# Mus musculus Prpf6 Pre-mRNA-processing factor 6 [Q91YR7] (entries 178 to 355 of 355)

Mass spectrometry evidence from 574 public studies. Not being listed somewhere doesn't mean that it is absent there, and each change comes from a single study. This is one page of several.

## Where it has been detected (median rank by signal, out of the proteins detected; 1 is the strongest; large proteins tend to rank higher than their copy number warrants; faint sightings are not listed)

- dorsal root ganglion macrophages	rank 1100 of 1900 (1 study)
- femur	rank 2100 of 6200 (1 study)
- reprogrammed hepatocytes	rank 1600 of 3800 (1 study)
- cecal submucosal edema	rank 1200 of 2100 (1 study)
- AML12 cells	rank 1700 of 4100 (3 studies, 1000 to 1700)
- RIL-175 cells	rank 1100 of 1900 (1 study)
- nucleus pulposus	rank 1700 of 4300 (1 study)
- cortical projection neurons	rank 1000 of 1400 (1 study)
- osteoclasts	rank 1600 of 3400 (1 study)
- cerebral cortex	rank 2100 of 6500 (8 studies, middle half 1900 to 2700)
- cardiomyocytes	rank 2100 of 5800 (2 studies, 2000 to 2100)
- pancreas	rank 2400 of 7400 (2 studies, 2000 to 2800)
- cortical cultures	rank 1800 of 4200 (1 study)
- pancreatic islets	rank 2100 of 5900 (5 studies, 660 to 2400)
- RAW264.7 cells (Mus musculus with Streptococcus suis)	rank 1500 of 2800 (1 study)
- peritoneal macrophages	rank 2300 of 6800 (1 study)
- Hoxb8 progenitor cells	rank 1900 of 4800 (1 study)
- paw skin	rank 2300 of 6900 (2 studies, 2100 to 2500)
- Hoxb8-derived macrophages	rank 2000 of 5100 (2 studies, 1900 to 2100)
- large intestine	rank 2400 of 7300 (1 study)
- hippocampal neurons	rank 2500 of 7300 (2 studies, 2300 to 2700)
- thoracic aorta	rank 2600 of 7900 (1 study)
- NCU10K cells	rank 1700 of 3600 (1 study)
- circle of Willis	rank 1800 of 4000 (1 study)
- sublingual gland	rank 1800 of 3900 (1 study)
- abscess interface (Mus musculus with Staphylococcus aureus)	rank 1400 of 2200 (1 study)
- intestine	rank 2600 of 7600 (3 studies, 1200 to 3500)
- lung	rank 2400 of 6300 (14 studies, middle half 1900 to 2700)
- cultured microglia	rank 2500 of 7000 (1 study)
- calvaria	rank 2000 of 4600 (1 study)
- small intestine epithelium	rank 2000 of 4200 (2 studies, 1300 to 2600)
- submandibular gland	rank 1900 of 3900 (1 study)
- late 2-cell embryo	rank 2200 of 5200 (2 studies, 2100 to 2300)
- frontal cortex	rank 2200 of 5400 (2 studies, 1800 to 2600)
- striatum	rank 2500 of 6500 (5 studies, 1100 to 4800)
- dorsal root ganglion	rank 2700 of 7900 (3 studies, 2400 to 3200)
- forepaw	rank 1800 of 3500 (1 study)
- colon	rank 2100 of 4800 (7 studies, 710 to 3300)
- liver	rank 2300 of 5400 (59 studies, middle half 1800 to 2900)
- right atrium	rank 2300 of 5500 (2 studies, 2100 to 2500)
- kidney	rank 2400 of 5800 (20 studies, middle half 1800 to 2900)
- pancreatic cancer cells	rank 2700 of 7100 (1 study)
- activated T cells	rank 1500 of 2300 (1 study)
- heart left ventricle	rank 2200 of 4600 (4 studies, 1400 to 3300)
- quadriceps muscle	rank 2000 of 4000 (1 study)
- alveolar macrophages	rank 2100 of 4000 (1 study)
- left atrium	rank 2400 of 5300 (2 studies, 2100 to 2600)
- mammary tumor cells	rank 1700 of 2700 (1 study)
- epididymal white adipose tissue	rank 2400 of 5500 (4 studies, 2300 to 4800)
- small intestine	rank 2500 of 6000 (2 studies, 2000 to 3100)
- prefrontal cortex	rank 2500 of 5600 (4 studies, 2000 to 3100)
- Paneth cells (Mus musculus with Salmonella enterica)	rank 2200 of 4600 (1 study)
- Hoxb8-derived neutrophils	rank 2100 of 3900 (1 study)
- Paneth cells	rank 2200 of 4600 (1 study)
- brain	rank 2500 of 5800 (32 studies, middle half 1900 to 3000)
- midbrain	rank 2400 of 5100 (1 study)
- heart	rank 2300 of 4800 (11 studies, middle half 2100 to 2800)
- skeletal muscle	rank 2700 of 6500 (3 studies, 1600 to 3000)
- blood myeloid cells	rank 2600 of 6000 (1 study)
- synovial fluid cells	rank 1900 of 3100 (1 study)
- gonadal white adipocytes	rank 3000 of 7600 (1 study)
- sperm	rank 2400 of 4600 (2 studies, 1500 to 3200)
- muscle	rank 2100 of 3500 (1 study)
- tendon	rank 2100 of 3600 (1 study)
- subcutaneous adipose tissue	rank 2800 of 6200 (2 studies, 1600 to 4000)
- visceral adipose tissue	rank 2900 of 6300 (2 studies, 1700 to 4000)
- full-grown oocytes	rank 2300 of 4200 (1 study)
- hippocampus	rank 2800 of 5900 (14 studies, middle half 2200 to 3100)
- bone marrow-derived dendritic cells	rank 2100 of 3200 (1 study)
- pericytes	rank 2600 of 5000 (1 study)
- right ventricle	rank 2600 of 4900 (2 studies, 2400 to 2900)
- mast cells	rank 3100 of 6600 (1 study)
- hippocampal CA pyramidal cell layer	rank 2400 of 3800 (1 study)
- sciatic nerve	rank 3200 of 7000 (3 studies, 2900 to 3800)
- dentate gyrus	rank 2700 of 4700 (1 study)
- hypothalamus	rank 3300 of 6700 (4 studies, 3000 to 4200)
- cecum	rank 2700 of 4200 (1 study)
- kidney tubules	rank 3200 of 6100 (2 studies, 2700 to 3800)
- gonadal adipose tissue	rank 3400 of 6400 (1 study)
- left ventricle	rank 3000 of 4900 (3 studies, 2000 to 3300)
- subcutaneous white adipose tissue	rank 3700 of 7100 (2 studies, 3100 to 4300)
- brown adipose tissue	rank 3300 of 5300 (6 studies, 1200 to 4100)
- calvarial osteoblasts	rank 3100 of 4800 (1 study)
- liver-recruited macrophages	rank 3200 of 4600 (1 study)

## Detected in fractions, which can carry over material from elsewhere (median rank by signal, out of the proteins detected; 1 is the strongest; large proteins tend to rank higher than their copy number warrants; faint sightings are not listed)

- forebrain excitatory neurons, nucleus	rank 67 of 2100 (1 study)
- liver, pericentric heterochromatin	rank 74 of 2100 (1 study)
- C2C12 cells, nucleus	rank 130 of 5800 (1 study)
- pluripotent stem cells, chromatin	rank 150 of 5600 (1 study)
- early differentiated embryonic stem cells, chromatin	rank 190 of 4200 (1 study)
- liver, membranes	rank 130 of 1600 (1 study)
- embryonic stem cells, nuclear extract	rank 190 of 3200 (2 studies, 150 to 220)
- liver, nucleus	rank 190 of 2800 (1 study)
- brain, pericentric heterochromatin	rank 210 of 2800 (1 study)
- epiblast stem cells, chromatin	rank 260 of 4000 (1 study)
- embryonic stem cells, chromatin	rank 290 of 3400 (6 studies, 79 to 380)
- brain, nucleus	rank 380 of 3100 (1 study)
- pachytene/diplotene/diakinesis spermatocytes, chromatin	rank 330 of 2000 (1 study)
- leptotene/zygotene spermatocytes, chromatin	rank 310 of 1700 (1 study)
- pancreas, soluble fraction	rank 550 of 4000 (1 study)
- embryonic stem cells, nucleus	rank 570 of 4200 (3 studies, 270 to 940)
- hepatic stellate cells, membranes	rank 560 of 3900 (1 study)
- embryonic stem cells, mitotic chromosomes	rank 550 of 3100 (1 study)
- retina, membranes	rank 690 of 4200 (1 study)
- mesothelial cells, membranes	rank 900 of 6000 (1 study)
- retina outer nuclear layer, outer nuclear layer	rank 720 of 3200 (1 study)
- small intestinal epithelial cells, membranes	rank 1100 of 6400 (1 study)
- bone marrow, cytoplasm	rank 1200 of 7300 (1 study)
- T-cell blasts, exosomes	rank 850 of 3500 (1 study)
- MH-S cells, extracellular vesicles	rank 990 of 4300 (1 study)
- brown adipose tissue, mitochondria	rank 1000 of 4300 (1 study)
- J774 macrophages, light membranes	rank 880 of 3100 (1 study)
- bone marrow, membranes	rank 1500 of 8500 (1 study)
- liver, post-nuclear supernatant	rank 1100 of 3800 (1 study)
- stem cells, chromatin	rank 1300 of 4300 (1 study)
- brain endothelial cells, extracellular vesicles	rank 1400 of 4900 (1 study)
- brain microvessels, microvascular fragments	rank 2100 of 9100 (1 study)
- liver, nuclear extract	rank 1900 of 6500 (1 study)

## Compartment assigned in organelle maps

- nucleus	liver, RAW264.7 cells
- nucleus, non-chromatin	E14TG2a cells

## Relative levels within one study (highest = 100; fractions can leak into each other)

- blastocyst 100, MII oocytes 75, late 1-cell embryo 62, morula 53, down to late 2-cell embryo 30
- liver pericentric heterochromatin 100, liver nucleus 28, brain pericentric heterochromatin 23, brain nucleus 15
- microglia 100, BV-2 cells 34, cultured microglia 29
- bone marrow 100, spleen 95, stomach 89, small intestine 83, down to gonadal adipose tissue 44
- paw skin 100, dorsal root ganglion 76, sciatic nerve 51, dorsal spinal cord 47
- fractions of neural stem cells: nucleus 100, whole 36, cytosol 34

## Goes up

- mouse oocytes and preimplantation embryos; 8-cell embryo vs 4-cell embryo: 1.6x (n=3)
- blastocysts from C57BL/6J female x PWK/PhJ male mice, cultured in vitro from 8-cell embryos vs full-grown oocytes of C57BL/6J female mice; blastocyst vs full-grown oocyte: quantified only in Blastocyst (n=2)
- cultured mouse cells with mutant ZNG1 vs cultured mouse cells with wild-type ZNG1; ZNG1 mutant vs wild type, both with Beng50: 1.6x (n=4)
- mouse embryonic fibroblasts and early iPSC colonies during reprogramming with Yamanaka factors; CYLD-deficient vs wild-type, day 4 of reprogramming: 1.8x (n=3)
- mouse HL-1 cardiomyocyte cells; hypoxia (10% O2) 48 h vs normoxia: 3x (n=3)
- liver of C57BL/6N-background mice; Apc/Smad4 intestinal cancer cachexia vs wild-type littermates, females: 1.4x (n=2)
- liver of C57BL/6N-background mice; Apc/Smad4 intestinal cancer cachexia vs wild-type littermates, males: 1.3x (n=2)
- oocyte-like cells (mini-oocytes) induced in culture from mouse embryonic stem cells vs fully grown oocytes collected from ovaries of mice; 4F mini-oocytes (day 21) vs in vivo fully grown oocytes: 4x (n=3)
- oocyte-like cells (mini-oocytes) induced in culture from mouse embryonic stem cells vs fully grown oocytes collected from ovaries of mice; 8F mini-oocytes (day 21) vs in vivo fully grown oocytes: 3.3x (n=3)
- primary hepatocytes isolated from liver of adult male C57BL/6NTac mice and 2D-cultured vs liver of adult male C57BL/6NTac mice; 24 h 2D culture of primary hepatocytes vs whole liver: 2.6x (n=8)

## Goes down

- cytoplasmic fraction of bone marrow cells from INR leukemic mice co-cultured with bone marrow endothelial cells; Compound 27 Elovl1 inhibitor (5 days) vs vehicle: 1.6x (n=3)
- brain of C57BL/6J mice; 4 weeks vs 1 week of age: 1.5x (n=9)
- inguinal white adipose tissue of adult male C57BL/6J mice; high-fat diet-induced obesity vs chow-fed control: 1.8x (n=5)
- kidney of C57BL/6J mice; 4 weeks vs 1 week of age: 1.6x (n=10)
- mouse oocytes and preimplantation embryos; late 2-cell embryo vs late 1-cell embryo: 2x (n=3)
- cultured primary mouse mast cells; IgE and IL-4 vs untreated: 1.7x (n=4)
- mouse prostate cancer MPC3 cells; RNF185 shRNA knockdown vs empty pLKO vector control: 1.5x (n=3)
- oocytes isolated from mouse ovaries; postnatal day 5 vs day 2: 1.5x (n=6)
- oocytes isolated from mouse ovaries; postnatal day 15 vs day 10: 2.4x (n=6)

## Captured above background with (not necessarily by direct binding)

- anti-FLAG pull-downs from mouse C2C12 myotubes expressing FLAG-C18ORF25 vs anti-FLAG pull-downs from mouse C2C12 myotubes expressing FLAG-GFP; FLAG-C18ORF25 pull-down vs FLAG-GFP alone, basal state: 2x (n=4)
- streptavidin pull-downs from mouse embryonic stem cells; mTurbo-RBM7 (10 min biotin) vs untagged cells (10 min biotin): 46x (n=3)
- ChIP pull-downs of crosslinked chromatin from mouse liver; TRF2 ChIP vs IgG ChIP: 3.3x (n=4)
- RIME antibody pull-downs from mouse Neuro-2a cells; anti-ARGLU1 pull-down vs IgG, both vehicle-treated: 16x (n=2)
- anti-SRPK1 and control IgG immunoprecipitates from adult mouse testis lysate; SRPK1 pull-down vs IgG control: 4.2x (n=3)
- anti-EED pull-downs from mouse trophoblast stem cells; EED pull-down from wild-type vs Eed knockout cells: 3.1x (n=3)

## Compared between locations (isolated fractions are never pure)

- Mus musculus; brain capillary fraction vs whole brain lysate: 2.3x higher (n=4)
- Mus musculus; isolated brain endothelial cells vs full brain tissue: 3.4x higher (n=4)
- Mus musculus; cerebellum vs frontal cortex: 1.6x higher (n=8)
- Mus musculus; dentate gyrus granule cells vs CA pyramidal cells: 2.6x higher (n=2)
- Mus musculus; dorsal spinal cord vs dorsal root ganglia: 1.6x lower (n=6)
- fractions of E14 mouse embryonic stem cells; nuclear extract vs cytosolic fraction: 11x higher (n=2)
- Mus musculus; kidney vs brain: 1.3x higher (n=2)
- Mus musculus nuclear extract; kidney vs liver, ZT4: 2x lower (n=3)
- Mus musculus nuclear extract; kidney vs liver, ZT7: 1.7x lower (n=3)
- Mus musculus; liver vs brain: 1.5x higher (n=2)
- Mus musculus nuclear extract; lung vs liver, ZT7: 2.7x lower (n=3)
- mouse neural stem cells; nucleus vs whole cell input: 2.8x higher (n=4)
- mouse neural stem cells; nucleus vs cytosol: 2.9x higher (n=4)
- Mus musculus; outer nuclear layer vs photoreceptor segments, in control mice: 13x higher (n=6)
- Mus musculus T-cell blasts; TIS vs parental cell lysate: 5x lower (n=3)
- Mus musculus T-cell blasts; exosomes vs parental cell lysate: 410x lower (n=3)
- Mus musculus T-cell blasts; TIS vs parental cell lysate: 120x lower (n=3)
- soleus muscle of mice, dissected into parts; tendon vs central muscle: 3.5x higher (n=4)

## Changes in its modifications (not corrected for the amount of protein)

- S143 phosphorylation (Q91YR7): cultured hippocampal neurons from mouse embryos (DIV21); high KCl (56 mM, 5 min) vs low KCl (5.6 mM, 5 min): 1.8x higher (n=4)
- S143 phosphorylation (Q91YR7): hippocampus of adult male C57BL/6N mice; pilocarpine-induced status epilepticus vs mock treatment, both 4 h after, diazepam given to both: 1.4x higher (n=4)
- S143 phosphorylation (Q91YR7): hippocampus of adult male C57BL/6N mice; pilocarpine-induced status epilepticus vs mock treatment, both 24 h after, diazepam given to both: 1.4x lower (n=4)
- S143 phosphorylation (Q91YR7): quiescent primary lung fibroblasts from mice, grown to confluence in culture; 32 °C vs 37 °C, both in 350 mOsm/l medium: 6.9x higher (n=2)
- S143 phosphorylation (Q91YR7): striatum of mice; low dose SKF vs vehicle: quantified only in vehicle (n=4)
- S279 phosphorylation (UID116972): mouse IB10 embryonic stem cells; 1 Gy X-rays vs unirradiated, 4 h after irradiation: 2x lower (n=6)
- T266 phosphorylation (Q91YR7): mouse Ba/F3 pro-B cells expressing JAK2; ruxolitinib and EPO vs EPO alone, wild-type JAK2: 2.5x higher (n=4)
- T266 phosphorylation (Q91YR7): mouse Ba/F3 cells expressing FLT3-ITD with the insertion in the juxtamembrane domain; quizartinib (24 h) vs untreated: 1.7x higher (n=4)
- T266 phosphorylation (Q91YR7): cultured hippocampal neurons from mouse embryos (DIV21); high KCl (56 mM, 5 min) vs low KCl (5.6 mM, 5 min): 1.5x lower (n=4)
- T266 phosphorylation (Q91YR7): mouse NIH3T3 cell clones stably expressing human Erk1; BVD-523 vs no inhibitor, Erk1 R84S, day 3: 5.1x lower (n=3)